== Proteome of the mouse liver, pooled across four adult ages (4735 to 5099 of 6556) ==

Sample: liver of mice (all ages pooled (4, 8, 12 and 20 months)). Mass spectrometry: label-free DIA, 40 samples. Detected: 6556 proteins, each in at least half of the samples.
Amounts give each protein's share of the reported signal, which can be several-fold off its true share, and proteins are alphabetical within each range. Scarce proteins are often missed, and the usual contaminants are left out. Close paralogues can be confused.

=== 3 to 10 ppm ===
Symbol	Description
Aamp	Angio-associated migratory protein
Aasdhppt	L-aminoadipate-semialdehyde dehydrogenase-phosphopantetheinyl transferase
Abca8b	ABC-type organic anion transporter ABCA8B
Abhd5	1-acylglycerol-3-phosphate O-acyltransferase ABHD5
Abitram	Protein Abitram
Acbd6	Acyl-CoA-binding domain-containing protein 6
Acsl3	Fatty acid CoA ligase Acsl3
Actr10	Actin-related protein 10
Adam23	Disintegrin and metalloproteinase domain-containing protein 23
Adam9	Disintegrin and metalloproteinase domain-containing protein 9
Adap2	Arf-GAP with dual PH domain-containing protein 2
Aff4	AF4/FMR2 family member 4
Alkbh3	Alpha-ketoglutarate-dependent dioxygenase alkB homolog 3
Alyref2	Aly/REF export factor 2
Amy2a5	Pancreatic alpha-amylase 2a5
Anapc16	Anaphase-promoting complex subunit 16
Ankrd28	Serine/threonine-protein phosphatase 6 regulatory ankyrin repeat subunit A
Ankzf1	tRNA endonuclease ANKZF1
Arhgap24	Rho GTPase-activating protein 24
Arhgap42	Rho GTPase-activating protein 42
Arhgef11	Rho guanine nucleotide exchange factor (GEF) 11
Arhgef17	Rho guanine nucleotide exchange factor 17
Arid5b	AT-rich interactive domain-containing protein 5B
Arl6ip4	ADP-ribosylation factor-like protein 6-interacting protein 4
Ash2l	Set1/Ash2 histone methyltransferase complex subunit ASH2
Atf7	Cyclic AMP-dependent transcription factor ATF-7
Atg2a	Autophagy-related protein 2 homolog A
Atxn1	Ataxin-1
Bach1	Transcription regulator protein BACH1
Bco2	Carotenoid-cleaving dioxygenase, mitochondrial
Birc6	Dual E2 ubiquitin-conjugating enzyme/E3 ubiquitin-protein ligase BIRC6
Bst1	ADP-ribosyl cyclase/cyclic ADP-ribose hydrolase 2
Btaf1	B-TFIID TATA-box-binding protein-associated factor 1
Bud13	BUD13 homolog
C1rl	Complement C1r subcomponent-like protein
C1s1	Complement C1s-1 subcomponent
Camk2d	Calcium/calmodulin-dependent protein kinase type II subunit delta
Camsap1	Calmodulin-regulated spectrin-associated protein 1
Card6	Caspase recruitment domain family, member 6
Carnmt1	Carnosine N-methyltransferase
Cblb	E3 ubiquitin-protein ligase CBL-B
Ccdc186	Coiled-coil domain-containing protein 186
Ccnt1	Cyclin-T1
Ccz1	Vacuolar fusion protein CCZ1 homolog
Cd200	OX-2 membrane glycoprotein
Cdc34	Ubiquitin-conjugating enzyme E2 R1
Cdc40	Pre-mRNA-processing factor 17
Cdc73	Parafibromin
Cdhr5	Cadherin-related family member 5
Cdk7	Cyclin-dependent kinase 7
Cdk9	Cyclin-dependent kinase 9
Cep43	Centrosomal protein 43
Ciao2a	Cytosolic iron-sulfur assembly component 2A
Ckap5	Cytoskeleton-associated protein 5
Ckm	Creatine kinase M-type
Clec1a	C-type lectin domain family 1 member A
Clptm1l	Lipid scramblase CLPTM1L
Cnih1	Protein cornichon homolog 1
Cnot11	CCR4-NOT transcription complex subunit 11
Cog5	Conserved oligomeric Golgi complex subunit 5
Col6a1	Collagen alpha-1(VI) chain
Col6a2	Collagen alpha-2(VI) chain
Commd4	COMM domain-containing protein 4
Cplx2	Complexin-2
Cradd	Death domain-containing protein CRADD
Crtc3	CREB-regulated transcription coactivator 3
Csnk1d	Casein kinase I isoform delta
Cstf3	Cleavage stimulation factor subunit 3
Ctdsp1	Carboxy-terminal domain RNA polymerase II polypeptide A small phosphatase 1
Cwf19l2	CWF19-like protein 2
Cybc1	Cytochrome b-245 chaperone 1
Cyp2j7	Cytochrome P450, family 2, subfamily j, polypeptide 7
Cyp4f3	Cytochrome P450 4F3
D030056L22Rik	RIKEN cDNA D030056L22 gene
D17h6s53e	Uncharacterized protein C6orf47 homolog
Dars2	Aspartate--tRNA ligase, mitochondrial
Dcaf1	DDB1- and CUL4-associated factor 1
Ddx27	Probable ATP-dependent RNA helicase DDX27
Ddx50	ATP-dependent RNA helicase DDX50
Dennd2b	DENN domain-containing protein 2B
Dhrsx	Polyprenol dehydrogenase
Diablo	Diablo IAP-binding mitochondrial protein
Dixdc1	Dixin
Dnaaf2	Protein kintoun
Dnajc13	DnaJ heat shock protein family (Hsp40) member C13
Dnajc21	DnaJ homolog subfamily C member 21
Dnajc28	DnaJ homolog subfamily C member 28
Dpf3	Zinc finger protein DPF3
Dtymk	Thymidylate kinase
Dut	Deoxyuridine 5'-triphosphate nucleotidohydrolase
Dvl3	Segment polarity protein dishevelled homolog DVL-3
Ears2	Nondiscriminating glutamyl-tRNA synthetase EARS2, mitochondrial
Edem3	ER degradation-enhancing alpha-mannosidase-like protein 3
Ehbp1l1	EH domain-binding protein 1-like protein 1
Eif2ak2	Interferon-induced, double-stranded RNA-activated protein kinase
Elp1	Elongator complex protein 1
Elp2	Elongator complex protein 2
Engase	Cytosolic endo-beta-N-acetylglucosaminidase
Erbb3	Receptor tyrosine-protein kinase erbB-3
Erf	ETS domain-containing transcription factor ERF
Erlec1	Endoplasmic reticulum lectin 1
Exoc4	Exocyst complex component 4
Exoc5	Exocyst complex component 5
Exoc8	Exocyst complex component 8
Exosc2	Exosome complex component RRP4
Exosc7	Exosome complex exonuclease RRP42
Exosc8	Exosome complex component RRP43
Fabp3	Fatty acid-binding protein, heart
Fam177a1	Protein FAM177A1
Fam210a	Protein FAM210A
Fat2	Protocadherin Fat 2
Fcsk	L-fucose kinase
Fgd4	FYVE, RhoGEF and PH domain-containing protein 4
Fgd5	FYVE, RhoGEF and PH domain-containing protein 5
Fkbpl	FK506-binding protein-like
Foxa3	Hepatocyte nuclear factor 3-gamma
Fyb2	FYN-binding protein 2
Gabarapl2	Gamma-aminobutyric acid receptor-associated protein-like 2
Gabpb1	GA-binding protein subunit beta-1
Gatm	Glycine amidinotransferase, mitochondrial
Gmeb1	Glucocorticoid modulatory element-binding protein 1
Gnl1	Guanine nucleotide-binding protein-like 1
Golga1	Golgin subfamily A member 1
Golph3	Golgi phosphoprotein 3
Golt1b	Vesicle transport protein GOT1B
Gp5	Platelet glycoprotein V
Gpaa1	GPI-anchor transamidase component GPAA1
Gpatch11	G patch domain-containing protein 11
Gpbp1	Vasculin
Gramd2b	GRAM domain-containing protein 2B
Gtf3c5	General transcription factor 3C polypeptide 5
Gucy1a1	Guanylate cyclase soluble subunit alpha-1
H2-Ab1	H-2 class II histocompatibility antigen, A beta chain
H2-T23	H-2 class I histocompatibility antigen, D-37 alpha chain
Hdac2	Histone deacetylase 2
Heatr6	HEAT repeat-containing protein 6
Heg1	Protein HEG homolog 1
Hikeshi	Protein Hikeshi
Hk1	Hexokinase-1
Hmgcr	3-hydroxy-3-methylglutaryl-coenzyme A reductase
Homer3	Homer protein homolog 3
Hook1	Protein Hook homolog 1
Ifi27l2b	Interferon alpha-inducible protein 27-like protein 2B
Igkv10-95	Immunoglobulin kappa variable 10-95
Ilkap	Integrin-linked kinase-associated serine/threonine phosphatase 2C
Inhbc	Inhibin beta C chain
Inpp5d	Phosphatidylinositol 3,4,5-trisphosphate 5-phosphatase 1
Irs2	Insulin receptor substrate 2
Isca1	Iron-sulfur cluster assembly 1 homolog, mitochondrial
Itfg1	T-cell immunomodulatory protein
Itpr1	Inositol 1,4,5-trisphosphate-gated calcium channel ITPR1
Ivns1abp	Influenza virus NS1A-binding protein homolog
Jcad	Junctional cadherin 5-associated protein
Kat8	Histone acetyltransferase KAT8
Kdsr	3-ketodihydrosphingosine reductase
Khnyn	Protein KHNYN
Kiaa0513	Uncharacterized protein KIAA0513
Klf13	Krueppel-like factor 13
Klhdc4	Kelch domain-containing protein 4
Kri1	Protein KRI1 homolog
Lamb2	Laminin subunit beta-2
Lancl2	LanC-like protein 2
Ldlrap1	Low density lipoprotein receptor adapter protein 1
Letmd1	LETM1 domain-containing protein 1
Lias	Lipoyl synthase, mitochondrial
Lrrc25	Leucine-rich repeat-containing protein 25
Lrrc57	Leucine-rich repeat-containing protein 57
Lrrc8c	Volume-regulated anion channel subunit LRRC8C
Lztfl1	Leucine zipper transcription factor-like protein 1
Lzts3	Leucine zipper putative tumor suppressor 3
Mafb	Transcription factor MafB
Marco	Macrophage receptor MARCO
Marf1	Meiosis regulator and mRNA stability factor 1
Masp1	Mannan-binding lectin serine protease 1
Mbnl2	Muscleblind-like protein 2
Mcm3ap	Germinal-center associated nuclear protein
Mdc1	Mediator of DNA damage checkpoint protein 1
Meaf6	Chromatin modification-related protein MEAF6
Med15	Mediator of RNA polymerase II transcription subunit 15
Met	Hepatocyte growth factor receptor
Mfap4	Microfibril-associated glycoprotein 4
Mgat1	Alpha-1,3-mannosyl-glycoprotein 2-beta-N-acetylglucosaminyltransferase
Mgat2	Alpha-1,6-mannosyl-glycoprotein 2-beta-N-acetylglucosaminyltransferase
Micu1	Calcium uptake protein 1, mitochondrial
Mideas	Mitotic deacetylase-associated SANT domain protein
Mier1	Mesoderm induction early response protein 1
Mindy3	Ubiquitin carboxyl-terminal hydrolase MINDY-3
Minpp1	Multiple inositol polyphosphate phosphatase 1
Mms19	MMS19 nucleotide excision repair protein homolog
Mrpl20	Large ribosomal subunit protein bL20m
Mrpl30	Large ribosomal subunit protein uL30m
Mrpl48	Large ribosomal subunit protein mL48
Mrps10	Small ribosomal subunit protein uS10m
Mrps18c	Small ribosomal subunit protein bS18m
Mrps24	Small ribosomal subunit protein uS3m
Mtm1	Myotubularin
Mzb1	Marginal zone B- and B1-cell-specific protein
N4bp2	NEDD4-binding protein 2
Nadk	NAD kinase
Nbn	Nibrin
Ncam1	Neural cell adhesion molecule 1
Ndst1	Bifunctional heparan sulfate N-deacetylase/N-sulfotransferase 1
Nelfb	Negative elongation factor B
Neu1	Sialidase-1
Nexn	Nexilin
Nfrkb	Nuclear factor related to kappa-B-binding protein
Nisch	Nischarin
Nmnat1	Nicotinamide/nicotinic acid mononucleotide adenylyltransferase 1
Nol12	Nucleolar protein 12
Nop14	Nucleolar protein 14
Nostrin	Nostrin
Nubpl	Iron-sulfur cluster transfer protein NUBPL
Nudt3	Diphosphoinositol polyphosphate phosphohydrolase 1
Nup42	Nucleoporin NUP42
Nup54	Nuclear pore complex protein Nup54
Oard1	ADP-ribose glycohydrolase OARD1
Oasl1	2'-5'-oligoadenylate synthase-like protein 1
Ogdhl	Oxoglutarate dehydrogenase (succinyl-transferring)
Ogt	UDP-N-acetylglucosamine--peptide N-acetylglucosaminyltransferase 110 kDa subunit
Onecut2	One cut domain family member 2
Orm2	Alpha-1-acid glycoprotein 2
Osgep	tRNA N6-adenosine threonylcarbamoyltransferase
P01878	Ig alpha chain C region
Pak1	Serine/threonine-protein kinase PAK 1
Pals1	Protein PALS1
Paxbp1	PAX3- and PAX7-binding protein 1
Paxx	Protein PAXX
Pbrm1	Protein polybromo-1
Pcf11	Pre-mRNA cleavage complex 2 protein Pcf11
Pck2	Phosphoenolpyruvate carboxykinase [GTP], mitochondrial
Pdcl	Phosducin-like protein
Pde12	2',5'-phosphodiesterase 12
Pelo	Protein pelota homolog
Pex12	Peroxisome assembly protein 12
Pex13	Peroxisomal membrane protein PEX13
Phf11	PHD finger protein 11
Phrf1	PHD and RING finger domain-containing protein 1
Pid1	PTB-containing, cubilin and LRP1-interacting protein
Pik3cb	Phosphatidylinositol 4,5-bisphosphate 3-kinase catalytic subunit beta isoform
Pkp4	Plakophilin-4
Pla2g6	85/88 kDa calcium-independent phospholipase A2
Plcg2	1-phosphatidylinositol 4,5-bisphosphate phosphodiesterase gamma-2
Pltp	Phospholipid transfer protein
Pold3	DNA polymerase delta subunit 3
Polr1d	DNA-directed RNA polymerases I and III subunit RPAC2
Polr3f	DNA-directed RNA polymerase III subunit RPC6
Ppig	Peptidyl-prolyl cis-trans isomerase G
Ppil1	Peptidyl-prolyl cis-trans isomerase-like 1
Ppp4r1	Serine/threonine-protein phosphatase 4 regulatory subunit 1
Ppp6r2	Serine/threonine-protein phosphatase 6 regulatory subunit 2
Prg4	Proteoglycan 4
Prkaa1	5'-AMP-activated protein kinase catalytic subunit alpha-1
Prkd3	Serine/threonine-protein kinase D3
Psen2	Presenilin-2
Psmd10	26S proteasome non-ATPase regulatory subunit 10
Psme4	Proteasome activator complex subunit 4
Ptdss1	Phosphatidylserine synthase 1
Ptpn5	Tyrosine-protein phosphatase non-receptor type 5
Ptprf	Receptor-type tyrosine-protein phosphatase F
Ptrhd1	Putative peptidyl-tRNA hydrolase PTRHD1
Qrsl1	Glutamyl-tRNA(Gln) amidotransferase subunit A, mitochondrial
Rab11fip1	Rab11 family-interacting protein 1
Rars2	Probable arginine--tRNA ligase, mitochondrial
Raver1	Ribonucleoprotein PTB-binding 1
Retnlg	Resistin-like gamma
Rfxap	Regulatory factor X-associated protein
Rgl3	Ral guanine nucleotide dissociation stimulator-like 3
Rhoc	Rho-related GTP-binding protein RhoC
Rimoc1	RAB7A-interacting MON1-CCZ1 complex subunit 1
Rnf115	E3 ubiquitin-protein ligase RNF115
rp9	Retinitis pigmentosa 9 protein homolog
Rpia	Ribose-5-phosphate isomerase
Rps6kb1	Ribosomal protein S6 kinase beta-1
Rps6kc1	Ribosomal protein S6 kinase delta-1
Rtp3	Receptor-transporting protein 3
Rusf1	RUS family member 1
Scyl3	Protein-associating with the carboxyl-terminal domain of ezrin
Sde2	Splicing regulator SDE2
Selenom	Selenoprotein M
Sema4b	Semaphorin-4B
Septin8	Septin-8
Serpina3n	Serine protease inhibitor A3N
Setd1a	Histone-lysine N-methyltransferase SETD1A
Sfswap	Splicing factor, suppressor of white-apricot homolog
Sh3bp1	SH3 domain-binding protein 1
Sh3bp5	SH3 domain-binding protein 5
Shank2	SH3 and multiple ankyrin repeat domains protein 2
Sidt2	SID1 transmembrane family member 2
Sil1	Nucleotide exchange factor SIL1
Sin3b	Paired amphipathic helix protein Sin3b
Slc12a2	Solute carrier family 12 member 2
Slc25a51	Mitochondrial nicotinamide adenine dinucleotide transporter SLC25A51
Slc27a4	Long-chain fatty acid transport protein 4
Slc44a1	Choline transporter-like protein 1
Slc44a2	Choline transporter-like protein 2
Slc4a1	Band 3 anion transport protein
Slco2a1	Solute carrier organic anion transporter family member 2A1
Smagp	Small cell adhesion glycoprotein
Snx27	Sorting nexin-27
Sos1	Son of sevenless homolog 1
Sp1	Transcription factor Sp1
Sp110	Sp110 nuclear body protein
Spata13	Spermatogenesis-associated protein 13
Speg	Striated muscle-specific serine/threonine-protein kinase
Spryd7	SPRY domain-containing protein 7
Ssh3	Protein phosphatase Slingshot homolog 3
St3gal1	CMP-N-acetylneuraminate-beta-galactosamide-alpha-2,3-sialyltransferase 1
Strbp	Spermatid perinuclear RNA-binding protein
Strn3	Striatin-3
Sumf1	Formylglycine-generating enzyme
Sun2	SUN domain-containing protein 2
Susd2	Sushi domain-containing protein 2
Swi5	DNA repair protein SWI5 homolog
Tank	TRAF family member-associated NF-kappa-B activator
Tars2	Threonine--tRNA ligase, mitochondrial
Tasor2	Protein TASOR 2
Tatdn1	Deoxyribonuclease TATDN1
Tax1bp1	Tax1-binding protein 1 homolog
Tbc1d17	TBC1 domain family member 17
Terf2ip	Telomeric repeat-binding factor 2-interacting protein 1
Thoc3	THO complex subunit 3
Timm23	Mitochondrial import inner membrane translocase subunit Tim23
Tktl2	Transketolase-like protein 2
Tmem176a	Transmembrane protein 176A
Tmem43	Transmembrane protein 43
Tmem9b	Transmembrane protein 9B
Tmsb15b1	Thymosin beta
Tnfrsf14	Tumor necrosis factor receptor superfamily member 14
Tp53rkb	EKC/KEOPS complex subunit Tp53rkb
Trak1	Trafficking kinesin-binding protein 1
Trappc1	Trafficking protein particle complex subunit 1
Trim56	E3 ubiquitin-protein ligase TRIM56
Trmt10c	tRNA methyltransferase 10 homolog C
Ttc3	E3 ubiquitin-protein ligase TTC3
Uba7	Ubiquitin-like modifier-activating enzyme 7
Ublcp1	Ubiquitin-like domain-containing CTD phosphatase 1
Ubr3	E3 ubiquitin-protein ligase UBR3
Ubxn6	UBX domain-containing protein 6
Uchl1	Ubiquitin carboxyl-terminal hydrolase isozyme L1
Ulk1	Serine/threonine-protein kinase ULK1
Unk	RING finger protein unkempt homolog
Uqcc5	Ubiquinol-cytochrome c reductase complex assembly factor 5
Uros	Uroporphyrinogen-III synthase
Usp24	Ubiquitin carboxyl-terminal hydrolase 24
Vav2	Guanine nucleotide exchange factor VAV2
Vezt	Vezatin
Vps11	Vacuolar protein sorting-associated protein 11 homolog
Vps28	Vacuolar protein sorting-associated protein 28 homolog
Vps35l	VPS35 endosomal protein-sorting factor-like
Vps51	Vacuolar protein sorting-associated protein 51 homolog
Was	Actin nucleation-promoting factor WAS
Washc5	WASH complex subunit 5
Wdr37	WD repeat-containing protein 37
Wdr5	WD repeat-containing protein 5
Wiz	Protein Wiz
Wtap	Pre-mRNA-splicing regulator WTAP
Xirp1	Xin actin-binding repeat-containing protein 1
Xpot	Exportin-T
Xrcc6	X-ray repair cross-complementing protein 6
Zc3h7b	Zinc finger CCCH type-containing 7B
Zfand1	AN1-type zinc finger protein 1
Zfp37	Zinc finger protein 37
Zmiz1	Zinc finger MIZ domain-containing protein 1
Zmym2	Zinc finger MYM-type protein 2
Zmynd8	Zinc finger, MYND-type-containing 8